**Cr2 Complement receptor type 2, Mus musculus**

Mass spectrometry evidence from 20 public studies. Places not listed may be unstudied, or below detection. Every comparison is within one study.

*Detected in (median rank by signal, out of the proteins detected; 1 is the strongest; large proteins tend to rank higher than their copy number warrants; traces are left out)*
- marginal zone B cells	#700 of 4900 (1 study)
- splenic marginal zone B cells	#700 of 4900 (1 study)
- B cells	#1200 of 6000 (3 studies, 820 to 2800)
- spleen B cells	#1500 of 5900 (2 studies, 1300 to 1700)
- spleen	#2100 of 7100 (8 studies, middle half 1400 to 2700)
- activated B cells	#2700 of 7800 (2 studies, 2000 to 3400)
- splenic red pulp macrophages	#4100 of 6400 (1 study)

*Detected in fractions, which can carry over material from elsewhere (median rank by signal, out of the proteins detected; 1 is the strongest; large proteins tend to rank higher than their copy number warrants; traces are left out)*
- spleen, integral membranes	#530 of 2200 (1 study)

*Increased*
- tibial bone marrow of adult male C57BL/6JCrl mice | adenine-induced chronic kidney disease vs control diet, both vehicle-treated | 2.1x (n=5)
- cell-surface proteins captured from mouse M1 myeloid leukemia cells | MARCH1 overexpression vs control vector | 2.4x (n=5)
- spleen of C57BL/6J mice | 4 weeks vs 1 week of age | 2.3x (n=10)

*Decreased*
- primary B cells from mouse lymph nodes, activated in culture | LPS + IL-4 stimulation vs naive | 4x (n=3)
- primary B cells from mouse lymph nodes | activated vs naive | 3.1x (n=3)
- CD19+ B cells sorted from lymph nodes of adult C57BL/6 mice | LPS and IL-4 (24 h) vs naive | 3.5x (n=3)
- splenic CD23+ B cells from mice, purified and stimulated in vitro | TLR9 ligand added vs none, in wild-type B cells stimulated with anti-IgM and anti-CD40 | 1.8x (n=4)
- splenic CD23+ B cells from mice, purified and stimulated in vitro | TLR9 ligand added vs none, in Rock1 knockout B cells stimulated with anti-IgM and anti-CD40 | 1.3x (n=4)
- B cells purified from lymph nodes of adult C57BL/6 mice | anti-CD40 + IL-4 (40 h) vs naive | 12x (n=3)
- B cells purified from lymph nodes of adult C57BL/6 mice | anti-IgM (40 h) vs naive | 7.1x (n=3)
- B cells purified from lymph nodes of adult C57BL/6 mice | anti-IgM + anti-CD40 (40 h) vs naive | 11x (n=3)
- B cells purified from lymph nodes of adult C57BL/6 mice | anti-IgM + anti-CD40 + IL-4 (40 h) vs naive | 23x (n=3)
- B cells purified from lymph nodes of adult C57BL/6 mice | anti-IgM + IL-4 (40 h) vs naive | 18x (n=3)
- subcutaneous white adipose tissue of male C57BL/6J mice | cold (5 °C) vs thermoneutral (30 °C), 3 weeks | 1.9x (n=5)

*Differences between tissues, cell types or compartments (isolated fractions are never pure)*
- Mus musculus | thymus vs spleen | quantified only in spleen (n=3)

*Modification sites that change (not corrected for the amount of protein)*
- S29 and/or T36 and/or Y40 phosphorylation (Q6LAP4): quiescent primary lung fibroblasts from mice, grown to confluence in culture | 32 °C vs 37 °C, both in 350 mOsm/l medium | 1.7x higher (n=2)